## Cox14 – Cytochrome c oxidase assembly protein COX14 in Rattus norvegicus

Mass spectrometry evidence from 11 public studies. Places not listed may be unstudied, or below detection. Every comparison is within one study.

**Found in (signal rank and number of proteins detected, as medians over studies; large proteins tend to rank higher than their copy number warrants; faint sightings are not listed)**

INS-1 832/13 cells  no. 1500 of 3200 (1 study)
heart  no. 2400 of 6700 (1 study)
oligodendrocyte precursor cells  no. 1700 of 3400 (1 study)
heart left ventricle  no. 1800 of 3300 (3 studies, 1600 to 1900)
atrial cardiomyocytes  no. 2900 of 4400 (1 study)
right ventricle  no. 3600 of 5300 (1 study)
INS-1E cells  no. 5200 of 10000 (1 study)
neurointermediate lobe of pituitary  no. 4800 of 7800 (1 study)

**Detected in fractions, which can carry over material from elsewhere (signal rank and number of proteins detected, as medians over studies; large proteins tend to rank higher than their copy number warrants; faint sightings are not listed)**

liver, microsomes  no. 1500 of 5400 (1 study)

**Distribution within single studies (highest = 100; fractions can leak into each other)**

fractions of INS-1E cells: membranes 100, whole 56, nucleus 24

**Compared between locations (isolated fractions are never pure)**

nucleus vs total lysate [Rattus norvegicus INS-1E cells]: 2.3× lower (n=3)